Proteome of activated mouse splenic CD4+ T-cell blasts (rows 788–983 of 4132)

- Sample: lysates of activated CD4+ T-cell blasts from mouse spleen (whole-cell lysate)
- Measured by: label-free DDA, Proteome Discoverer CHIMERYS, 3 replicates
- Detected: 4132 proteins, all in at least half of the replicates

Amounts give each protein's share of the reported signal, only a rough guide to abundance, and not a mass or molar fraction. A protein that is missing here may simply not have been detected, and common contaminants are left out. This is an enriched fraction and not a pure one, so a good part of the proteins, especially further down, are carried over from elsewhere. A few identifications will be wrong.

rank	gene	protein	share (%)	known location
788	Sh3bgrl3	SH3 domain-binding glutamic acid-rich-like protein 3	0.016	cytoplasm and cytosol
789	Glg1	Golgi apparatus protein 1	0.016	cell membrane and Golgi
790	St13	Hsc70-interacting protein	0.016	cytoplasm
791	Ap2a1	AP-2 complex subunit alpha-1	0.016	cell membrane and membrane
792	Nup155	Nuclear pore complex protein Nup155	0.016	nucleus and nuclear pore complex
793	Ctsd	Cathepsin D	0.016	lysosome and melanosome
794	Rdx	Radixin	0.016	cell membrane and cytoplasm
795	Stk10	Serine/threonine-protein kinase 10	0.016	cell membrane
796	Inpp4b	Type II inositol 3,4-bisphosphate 4-phosphatase	0.016	
797	Eif6	Eukaryotic translation initiation factor 6	0.016	cytoplasm and nucleus
798	Raver1	Ribonucleoprotein PTB-binding 1	0.016	nucleus and cytoplasm
799	Aprt	Adenine phosphoribosyltransferase	0.016	cytoplasm
800	Tsn	Translin	0.016	cytoplasm and nucleus
801	Polr2a	DNA-directed RNA polymerase II subunit RPB1	0.016	nucleus and cytoplasm
802	Gnl3	Guanine nucleotide-binding protein-like 3	0.016	nucleus and nucleolus
803	Tcerg1	Transcription elongation regulator 1	0.016	nucleus
804	Commd3	COMM domain-containing protein 3	0.016	cytoplasm and nucleus
805	Ankrd44	Serine/threonine-protein phosphatase 6 regulatory ankyrin repeat subunit B	0.016	
806	Spn	Leukosialin	0.016	membrane and cell projection
807	Ppm1g	Protein phosphatase 1G	0.016	nucleus and membrane
808	Lap3	Cytosol aminopeptidase	0.016	cytoplasm
809	Pdhb	Pyruvate dehydrogenase E1 component subunit beta, mitochondrial	0.016	mitochondrion
810	Riox2	Ribosomal oxygenase 2	0.016	nucleus and nucleolus
811	Grk2	Beta-adrenergic receptor kinase 1	0.016	cytoplasm and cell membrane
812	Spcs2	Signal peptidase complex subunit 2	0.016	endoplasmic reticulum
813	Cnbp	CCHC-type zinc finger nucleic acid binding protein	0.016	nucleus and cytoplasm
814	Rbm14	RNA-binding protein 14	0.016	nucleus and nucleolus
815	Kpna3	Importin subunit alpha-4	0.016	cytoplasm and nucleus
816	Eif5b	Eukaryotic translation initiation factor 5B	0.016	cytoplasm
817	Rab2a	Ras-related protein Rab-2A	0.016	endoplasmic reticulum and melanosome
818	Polr2b	DNA-directed RNA polymerase II subunit RPB2	0.016	nucleus
819	Far1	Fatty acyl-CoA reductase 1	0.015	peroxisome
820	Sp110	Sp110 nuclear body protein	0.015	nucleus
821	Rexo2	Oligoribonuclease, mitochondrial	0.015	mitochondrion and cytoplasm
822	Dcps	m7GpppX diphosphatase	0.015	cytoplasm and nucleus
823	Npc2	NPC intracellular cholesterol transporter 2	0.015	secreted and endoplasmic reticulum
824	Nfkb1	Nuclear factor NF-kappa-B p105 subunit	0.015	cytoplasm and nucleus
825	H2-Q8	H-2 class I histocompatibility antigen, Q8 alpha chain	0.015	membrane
826	Hnrnpdl	Heterogeneous nuclear ribonucleoprotein D-like	0.015	nucleus and cytoplasm
827	Bop1	Ribosome biogenesis protein BOP1	0.015	nucleus and nucleolus
828	Sucla2	Succinate--CoA ligase [ADP-forming] subunit beta, mitochondrial	0.015	mitochondrion
829	Hspa14	Heat shock 70 kDa protein 14	0.015	cytoplasm and cytosol
830	Rpl38	Large ribosomal subunit protein eL38	0.015	cytoplasm
831	Dock10	Dedicator of cytokinesis protein 10	0.015	nucleus and cytoplasm
832	Capn2	Calpain-2 catalytic subunit	0.015	cytoplasm and cell membrane
833	Hspe1	10 kDa heat shock protein, mitochondrial	0.015	mitochondrion
834	Tbl3	Transducin beta-like protein 3	0.015	nucleus and nucleolus
835	Stk26	Serine/threonine-protein kinase 26	0.015	cytoplasm and Golgi
836	Grhpr	Glyoxylate reductase/hydroxypyruvate reductase	0.015	
837	Abcf2	ATP-binding cassette sub-family F member 2	0.015	
838	Cd4	T-cell surface glycoprotein CD4	0.015	cell membrane
839	Rab1a	Ras-related protein Rab-1A	0.015	Golgi and endoplasmic reticulum
840	Casp3	Caspase-3	0.015	cytoplasm
841	Nmt1	Glycylpeptide N-tetradecanoyltransferase 1	0.015	cytoplasm and cytosol
842	Prdx3	Thioredoxin-dependent peroxide reductase, mitochondrial	0.015	mitochondrion and cytoplasm
843	Srrm2	Serine/arginine repetitive matrix protein 2	0.015	nucleus
844	Smu1	WD40 repeat-containing protein SMU1	0.015	cytoplasm and nucleus
845	Ckap5	Cytoskeleton-associated protein 5	0.015	cytoplasm and cytoskeleton
846	Mrto4	mRNA turnover protein 4 homolog	0.015	nucleus and nucleolus
847	Sfxn1	Sideroflexin-1	0.014	mitochondrion
848	Gls	Glutaminase kidney isoform, mitochondrial	0.014	mitochondrion and cytoplasm
849	Hdac1	Histone deacetylase 1	0.014	nucleus
850	Npm3	Nucleoplasmin-3	0.014	nucleus and nucleolus
851	Luc7l2	Putative RNA-binding protein Luc7-like 2	0.014	nucleus and nucleoplasm
852	Rpl37a	Large ribosomal subunit protein eL43	0.014	cytoplasm
853	Prkacb	cAMP-dependent protein kinase catalytic subunit beta	0.014	cytoplasm and cell membrane
854	Lman2	Vesicular integral-membrane protein VIP36	0.014	Golgi
855	Fnbp1	Formin-binding protein 1	0.014	cytoplasm and cytoskeleton
856	Drg1	Developmentally-regulated GTP-binding protein 1	0.014	nucleus and cytoplasm
857	Ppp6r3	Serine/threonine-protein phosphatase 6 regulatory subunit 3	0.014	cytoplasm and nucleus
858	Ccar2	Cell cycle and apoptosis regulator protein 2	0.014	nucleus and cytoplasm
859	Cdc40	Pre-mRNA-processing factor 17	0.014	nucleus
860	Psmd14	26S proteasome non-ATPase regulatory subunit 14	0.014	
861	Cnn2	Calponin-2	0.014	
862	Lrrc8c	Volume-regulated anion channel subunit LRRC8C	0.014	cell membrane and endoplasmic reticulum
863	Diaph1	Protein diaphanous homolog 1	0.014	cell membrane and cell projection
864	Morc3	MORC family CW-type zinc finger protein 3	0.014	nucleus and nucleoplasm
865	G3bp2	Ras GTPase-activating protein-binding protein 2	0.014	cytoplasm and stress granule
866	Sbno1	Protein strawberry notch homolog 1	0.014	nucleus
867	Pdlim1	PDZ and LIM domain protein 1	0.014	cytoplasm and cytoskeleton
868	Bcat2	Branched-chain-amino-acid aminotransferase, mitochondrial	0.014	mitochondrion
869	Nsf	Vesicle-fusing ATPase	0.014	cytoplasm
870	Plcl2	Inactive phospholipase C-like protein 2	0.014	cytoplasm
871	Aimp2	Aminoacyl tRNA synthase complex-interacting multifunctional protein 2	0.014	cytoplasm and cytosol
872	Septin6	Septin-6	0.014	cytoplasm and cytoskeleton
873	Mtco2	Cytochrome c oxidase subunit 2	0.014	mitochondrion
874	Srpk1	SRSF protein kinase 1	0.014	cytoplasm and nucleus
875	Tap1	Antigen peptide transporter 1	0.014	endoplasmic reticulum
876	Dnajc9	DnaJ homolog subfamily C member 9	0.014	nucleus and cytoplasm
877	Cyb5a	Cytochrome b5	0.014	endoplasmic reticulum and microsome membrane
878	Sec11a	Signal peptidase complex catalytic subunit SEC11A	0.014	endoplasmic reticulum
879	Actl6a	Actin-like protein 6A	0.014	nucleus
880	Pes1	Pescadillo homolog	0.014	nucleus and nucleolus
881	Ogt	UDP-N-acetylglucosamine--peptide N-acetylglucosaminyltransferase 110 kDa subunit	0.014	cytoplasm and nucleus
882	Atp2a3	Sarcoplasmic/endoplasmic reticulum calcium ATPase 3	0.014	endoplasmic reticulum and sarcoplasmic reticulum membrane
883	Cbx5	Chromobox protein homolog 5	0.014	nucleus and chromosome
884	Ide	Insulin-degrading enzyme	0.013	cytoplasm and cytosol
885	Snrpd3	Small nuclear ribonucleoprotein Sm D3	0.013	cytoplasm and cytosol
886	Utp4	U3 small nucleolar RNA-associated protein 4 homolog	0.013	nucleus and nucleolus
887	Rpl7l1	Large ribosomal subunit protein uL30-like 1	0.013	
888	Acaa2	3-ketoacyl-CoA thiolase, mitochondrial	0.013	mitochondrion
889	Atad3a	ATPase family AAA domain-containing protein 3A	0.013	mitochondrion
890	Ap4e1	AP-4 complex subunit epsilon-1	0.013	Golgi
891	Uba6	Ubiquitin-like modifier-activating enzyme 6	0.013	
892	Psip1	PC4 and SFRS1-interacting protein	0.013	nucleus
893	Ttn	Titin	0.013	cytoplasm and nucleus
894	Rbm39	RNA-binding protein 39	0.013	nucleus
895	Cul4b	Cullin-4B	0.013	cytoplasm and nucleus
896	Stt3a	Dolichyl-diphosphooligosaccharide--protein glycosyltransferase subunit STT3A	0.013	endoplasmic reticulum
897	Sri	Sorcin	0.013	cytoplasm and sarcoplasmic reticulum membrane
898	Slc25a11	Mitochondrial 2-oxoglutarate/malate carrier protein	0.013	mitochondrion
899	Asns	Asparagine synthetase [glutamine-hydrolyzing]	0.013	
900	Ddx42	ATP-dependent RNA helicase DDX42	0.013	cytoplasm and nucleus
901	Cpsf6	Cleavage and polyadenylation specificity factor subunit 6	0.013	nucleus and nucleoplasm
902	Ap1m1	AP-1 complex subunit mu-1	0.013	Golgi and cytoplasmic vesicle
903	Ap2b1	AP-2 complex subunit beta	0.013	cell membrane and membrane
904	Tmod3	Tropomodulin-3	0.013	cytoplasm and cytoskeleton
905	Ube2d3	Ubiquitin-conjugating enzyme E2 D3	0.013	cell membrane and endosome membrane
906	Cdk6	Cyclin-dependent kinase 6	0.013	cytoplasm and nucleus
907	Bdh1	D-beta-hydroxybutyrate dehydrogenase, mitochondrial	0.013	mitochondrion
908	Plaa	Phospholipase A-2-activating protein	0.013	nucleus and cytoplasm
909	Ddx24	ATP-dependent RNA helicase DDX24	0.013	cytoplasm and nucleus
910	Eif3k	Eukaryotic translation initiation factor 3 subunit K	0.013	nucleus and cytoplasm
911	Add3	Gamma-adducin	0.013	cytoplasm and cytoskeleton
912	Dst	Dystonin	0.013	cytoplasm and cytoskeleton
913	Ctps1	CTP synthase 1	0.013	cytoplasm and cytosol
914	Stat5a	Signal transducer and activator of transcription 5A	0.013	cytoplasm and nucleus
915	Asl	Argininosuccinate lyase	0.013	
916	Tpm4	Tropomyosin alpha-4 chain	0.013	cytoplasm and cytoskeleton
917	Abcf1	ATP-binding cassette sub-family F member 1	0.013	cytoplasm and nucleus
918	Hdgf	Hepatoma-derived growth factor	0.013	nucleus and cytoplasm
919	Nap1l4	Nucleosome assembly protein 1-like 4	0.013	nucleus and cytoplasm
920	Zc3hav1	Zinc finger CCCH-type antiviral protein 1	0.013	cytoplasm and nucleus
921	Atxn10	Ataxin-10	0.013	cytoplasm and perinuclear region
922	Ubr4	E3 ubiquitin-protein ligase UBR4	0.013	cytoplasm and cytoskeleton
923	Ahsa1	Activator of 90 kDa heat shock protein ATPase homolog 1	0.013	cytoplasm and cytosol
924	Hist2h2aa1	Histone H2A type 2-A	0.013	nucleus and chromosome
925	Nol11	Nucleolar protein 11	0.012	nucleus and nucleolus
926	Pum3	Pumilio homolog 3	0.012	nucleus and nucleolus
927	Nsfl1c	NSFL1 cofactor p47	0.012	nucleus and Golgi
928	Actn1	Alpha-actinin-1	0.012	cytoplasm and cytoskeleton
929	Cars1	Cysteine--tRNA ligase, cytoplasmic	0.012	cytoplasm
930	Ncbp1	Nuclear cap-binding protein subunit 1	0.012	nucleus and cytoplasm
931	Stag2	Cohesin subunit SA-2	0.012	nucleus and chromosome
932	Mndal	Myeloid cell nuclear differentiation antigen-like protein	0.012	nucleus
933	Cd47	Leukocyte surface antigen CD47	0.012	cell membrane
934	Fkbp5	Peptidyl-prolyl cis-trans isomerase FKBP5	0.012	cytoplasm and nucleus
935	Eif1	Eukaryotic translation initiation factor 1	0.012	cytoplasm
936	Rfc4	Replication factor C subunit 4	0.012	nucleus
937	Prkar1a	cAMP-dependent protein kinase type I-alpha regulatory subunit	0.012	cell membrane
938	Arhgap18	Rho GTPase-activating protein 18	0.012	cytoplasm
939	Fyb1	FYN-binding protein 1	0.012	cytoplasm and nucleus
940	Sarnp	SAP domain-containing ribonucleoprotein	0.012	nucleus
941	Cd2	T-cell surface antigen CD2	0.012	cell membrane
942	Aldh2	Aldehyde dehydrogenase, mitochondrial	0.012	mitochondrion
943	Kif5b	Kinesin-1 heavy chain	0.012	cytoplasm and cytoskeleton
944	Nherf1	Na(+)/H(+) exchange regulatory cofactor NHE-RF1	0.012	cytoplasm and apical cell membrane
945	Maz	Myc-associated zinc finger protein	0.012	nucleus
946	Celf2	CUGBP Elav-like family member 2	0.012	nucleus and cytoplasm
947	Gtpbp1	GTP-binding protein 1	0.012	cytoplasm
948	Pitrm1	Presequence protease, mitochondrial	0.012	mitochondrion
949	Wdr75	WD repeat-containing protein 75	0.012	nucleus and nucleolus
950	Ptpa	Serine/threonine-protein phosphatase 2A activator	0.012	cytoplasm and nucleus
951	Dhfr	Dihydrofolate reductase	0.012	mitochondrion and cytoplasm
952	Sting1	Stimulator of interferon genes protein	0.012	endoplasmic reticulum and cytoplasm
953	Xrcc6	X-ray repair cross-complementing protein 6	0.012	nucleus and chromosome
954	Ube2k	Ubiquitin-conjugating enzyme E2 K	0.012	cytoplasm
955	Tpx2	Targeting protein for Xklp2	0.012	nucleus and cytoplasm
956	Bcap31	B-cell receptor-associated protein 31	0.012	endoplasmic reticulum
957	Pip4k2a	Phosphatidylinositol 5-phosphate 4-kinase type-2 alpha	0.012	cell membrane and nucleus
958	Il16	Pro-interleukin-16	0.012	secreted and cytoplasm
959	Psmb10	Proteasome subunit beta type-10	0.012	cytoplasm and nucleus
960	Idh2	Isocitrate dehydrogenase [NADP], mitochondrial	0.012	mitochondrion
961	Dlst	Dihydrolipoyllysine-residue succinyltransferase component of 2-oxoglutarate dehydrogenase complex, mitochondrial	0.012	mitochondrion and nucleus
962	Acsl5	Long-chain-fatty-acid--CoA ligase 5	0.012	mitochondrion and endoplasmic reticulum
963	Gfm1	Elongation factor G, mitochondrial	0.012	mitochondrion
964	Aip	AH receptor-interacting protein	0.012	cytoplasm
965	Macf1	Microtubule-actin cross-linking factor 1, isoforms 1/2/3/4	0.012	cytoplasm and cytoskeleton
966	Mogs	Mannosyl-oligosaccharide glucosidase	0.012	endoplasmic reticulum
967	Apobec3	DNA dC->dU-editing enzyme APOBEC-3	0.012	cytoplasm
968	Acadvl	Very long-chain specific acyl-CoA dehydrogenase, mitochondrial	0.012	mitochondrion
969	Dis3	Exosome complex exonuclease RRP44	0.012	cytoplasm and nucleus
970	U2af1	Splicing factor U2AF 35 kDa subunit	0.012	nucleus
971	Atp5pd	ATP synthase peripheral stalk subunit d, mitochondrial	0.012	mitochondrion
972	Septin2	Septin-2	0.012	cytoplasm and cytoskeleton
973	Exosc5	Exosome complex component RRP46	0.012	nucleus and nucleolus
974	Kif11	Kinesin-like protein KIF11	0.012	cytoplasm and cytoskeleton
975	Ddx19a	ATP-dependent RNA helicase DDX19A	0.012	cytoplasm and nucleus
976	Pnn	Pinin	0.012	nucleus and cell junction
977	Cnot1	CCR4-NOT transcription complex subunit 1	0.012	cytoplasm and p-body
978	Ssr1	Translocon-associated protein subunit alpha	0.011	endoplasmic reticulum
979	Inpp5d	Phosphatidylinositol 3,4,5-trisphosphate 5-phosphatase 1	0.011	cytoplasm and cell membrane
980	Krit1	Krev interaction trapped protein 1	0.011	cytoplasm and cytoskeleton
981	Stk4	Serine/threonine-protein kinase 4	0.011	cytoplasm and nucleus
982	Arf6	ADP-ribosylation factor 6	0.011	cytoplasm and cytosol
983	Lasp1	LIM and SH3 domain protein 1	0.011	cytoplasm and cell cortex